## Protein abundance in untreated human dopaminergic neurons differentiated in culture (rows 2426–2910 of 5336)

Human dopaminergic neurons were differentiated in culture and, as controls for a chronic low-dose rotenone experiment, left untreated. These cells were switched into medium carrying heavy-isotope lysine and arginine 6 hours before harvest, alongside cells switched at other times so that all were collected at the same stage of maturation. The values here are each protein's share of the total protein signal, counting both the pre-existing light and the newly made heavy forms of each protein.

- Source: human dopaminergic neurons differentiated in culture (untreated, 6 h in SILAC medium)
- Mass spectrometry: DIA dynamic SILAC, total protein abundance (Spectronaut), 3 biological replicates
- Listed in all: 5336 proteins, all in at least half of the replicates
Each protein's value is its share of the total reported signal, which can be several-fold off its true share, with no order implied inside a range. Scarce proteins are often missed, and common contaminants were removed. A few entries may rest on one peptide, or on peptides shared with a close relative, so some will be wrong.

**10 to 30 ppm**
- AAK1
- ABCD3
- ABCE1
- ABCF3
- ABLIM1
- ABR
- ACAD9
- ACBD7
- ACO1
- ADK
- ADPGK
- AFAP1
- AGA
- AGO2
- AHCYL1
- AKT3
- ALDH3A2
- ALG9
- AP1S2
- APBA1
- APC
- APP
- ARFGEF1
- ARHGAP21
- ARHGAP32
- ARID1B
- ARVCF
- ASH2L
- ASPH
- ATG4B
- ATP13A1
- ATP1B2
- ATP2C1
- ATP8A1
- ATXN2
- B3GLCT
- BABAM2
- BAD
- BAG2
- BORCS5
- BORCS7
- BORCS8
- BPNT2
- BRAF
- BRCC3
- BROX
- BRSK1
- C18orf32
- CADM1
- CAMK2B
- CAMLG
- CAMSAP1
- CBFB
- CCDC88A
- CCDC93
- CD81
- CDC73
- CDK5RAP3
- CDKN1B
- CDKN2AIP
- CELSR3
- CETN2
- CHCHD2
- CHMP5
- CHMP7
- CKMT1A
- CLCN6
- CLGN
- CLN5
- CLPB
- CMTR1
- CNNM2
- CNOT7
- CNTN1
- COA7
- COMMD2
- COQ9
- CPD
- CPEB2
- CPLX1
- CPPED1
- CPSF1
- CPSF3
- CPVL
- CRACD
- CRAT
- CRYL1
- CRYZL1
- CSTF2T
- CUL1
- CXXC4
- CYB5A
- CYP51A1
- DBR1
- DCAKD
- DCP1A
- DCTPP1
- DDC
- DDI2
- DENND2A
- DHX30
- DIP2C
- DIS3L2
- DMAC2L
- DMXL2
- DNAJA3
- DNAJC11
- DNAJC19
- DNAJC5
- DNAJC6
- DNAJC7
- DNAJC9
- DNM2
- DNMT3A
- DNPEP
- DPP7
- DYNC2H1
- EBF3
- ECHDC1
- EIF4E2
- ELMO2
- EMC1
- EML1
- EPHB3
- EPHX1
- ERG28
- ERGIC3
- ERLEC1
- ESYT1
- EXOC1
- EXOC6B
- EXOSC6
- EXOSC7
- FABP3
- FAM120B
- FAM3C
- FIBP
- FKBP8
- FLNB
- FLNC
- FLOT2
- FMNL2
- FN3K
- FNTA
- FOXK1
- FOXRED1
- FSD1L
- FTH1
- FTL
- FXN
- FXR2
- GABARAPL1
- GALNT2
- GAR1
- GCHFR
- GCN1
- GDE1
- GLDC
- GLS
- GNB4
- GNE
- GOLM2
- GOPC
- GOSR2
- GPAA1
- GRIP1
- GRK2
- GRM2
- GRPEL1
- GSKIP
- HARS2
- hCG_1984214
- HEXD
- HEXIM1
- HIKESHI
- HIP1
- HMG20A
- HMGN3
- HMGN5
- HMOX2
- HOMER1
- HPF1
- HPRT1
- HTD2
- IGF1R
- IGSF3
- IRF2BPL
- ITFG1
- KIAA0513
- KIAA0930
- KLHL42
- KPNA1
- LARS2
- LAS1L
- LEO1
- LHX5
- LIMD2
- LMAN2L
- LPCAT1
- LPCAT3
- LRCH2
- LRRC20
- LSM14A
- LSM5
- LUC7L3
- LZTFL1
- M6PR
- MAD2L1
- MAGI2
- MAN2B2
- MANBA
- MAPK8IP3
- MBLAC2
- ME1
- METAP1
- METAP2
- MFF
- MFN2
- MINPP1
- MOB1B
- MOGS
- MPI
- MRPL11
- MRPL13
- MRPL15
- MRPL17
- MRPL18
- MRPL19
- MRPL21
- MRPL38
- MRPL41
- MRPL43
- MRPL58
- MRPS18A
- MRPS2
- MRPS22
- MRPS25
- MRPS31
- MT-ATP8
- MTA2
- MTMR2
- MTREX
- MTX1
- MYH14
- MYL6B
- NAA35
- NAT14
- NBN
- NCLN
- NDUFV3
- NEBL
- NECTIN2
- NELFCD
- NELFE
- NFYC
- NHERF1
- NKIRAS2
- NPLOC4
- NRF1
- NRM
- NRXN1
- NRXN2
- NT5DC2
- NUDCD3
- NUP205
- NUP37
- NUP43
- NUP50
- NUP58
- NUP85
- NUP88
- NXF1
- OCRL
- OPA3
- OSBPL2
- OSBPL9
- OSGEP
- OSTM1
- OTP
- PAAF1
- PAF1
- PARD6B
- PBX3
- PCBD2
- PCBP4
- PCIF1
- PCYT2
- PDCL
- PDP1
- PDXDC1
- PGK2
- PHC2
- PHF2
- PICALM
- PIK3C2B
- PITPNM1
- PLCB4
- PLIN3
- PODXL
- POGZ
- POLDIP2
- POLR1C
- POLR1D
- POLR2H
- POLR2J/POLR2J3
- POM121C
- PPCS
- PPFIA1
- PPFIA2
- PPIE
- PPIP5K2
- PPM1L
- PPOX
- PPP2R2D
- PPP2R5B
- PPP4R1
- PPP4R2
- PREB
- PREPL
- PRKAA1
- PRKACA
- PRKAG1
- PRKCA
- PRNP
- PRP4K
- PRPF38B
- PRRC2C
- PSD3
- PSME3IP1
- PTCD3
- PTGES2
- PTGFRN
- PTGR2
- PTK2
- PTP4A2
- PTPRS
- PVR
- RAB23
- RAB30
- RAB39B
- RAB3GAP1
- RABGEF1
- RAF1
- RAI14
- RBBP5
- RBBP7
- RBM15
- RBSN
- RECQL
- REEP2
- REPS1
- RHOT2
- RIMS3
- RNF126
- RNF20
- RNF214
- ROBO1
- RPH3A
- RPL36A
- RTL8C
- RTN4IP1
- S100A13
- SAP30BP
- SARS2
- SART1
- SAT2
- SBF1
- SCAMP3
- SCLY
- SCRN3
- SDC3
- SDCBP
- SDF2
- SDHAF4
- SDR39U1
- SEC13
- SEC24B
- SEL1L
- SELENBP1
- SELENOI
- SENP3
- SENP8
- SESTD1
- SETMAR
- SIN3A
- SKIC2
- SLAIN2
- SLC1A4
- SLC2A1
- SLC2A3
- SLC30A9
- SLC35A4
- SLC39A7
- SLC7A5
- SLC8A1
- SLIT1
- SMAD2
- SMAD4
- SMAP2
- SMARCAD1
- SMCHD1
- SMIM20
- SMN1
- SNAP29
- SPAST
- SPCS1
- SPON1
- SRP54
- STAG1
- STAG2
- STAM2
- STAMBP
- STK24
- STRIP1
- STT3B
- SUDS3
- SUPT6H
- SVBP
- SYT4
- SYVN1
- TAB1
- TACC2
- TARBP2
- TBC1D4
- TBCE
- TCEAL4
- TECPR2
- TENM4
- TES
- TGFBRAP1
- THOC1
- THOC5
- TIMM22
- TIMM8B
- TKFC
- TLCD3B
- TM9SF4
- TMED1
- TMEFF1
- TMEM109
- TMEM163
- TMEM30A
- TMEM65
- TMEM70
- TOR1AIP1
- TPD52
- TRAPPC4
- TRUB1
- TSPAN13
- TSSC4
- TTC5
- TTC9
- TXLNA
- TXN2
- TXNL4A
- UBE2H
- UBTD2
- UNC119
- UNC119B
- UQCC1
- UQCRQ
- URM1
- UROD
- UTRN
- VASP
- VKORC1L1
- VMA22
- VPS11
- VPS16
- VPS35L
- VPS72
- WDFY1
- WDR36
- WDR70
- YTHDF3
- ZC3H11A
- ZC3H13
- ZFPL1
- ZFR
- ZFYVE19
- ZMPSTE24
- ZMYM2
- ZMYND8
- ZNF618
- ZSCAN18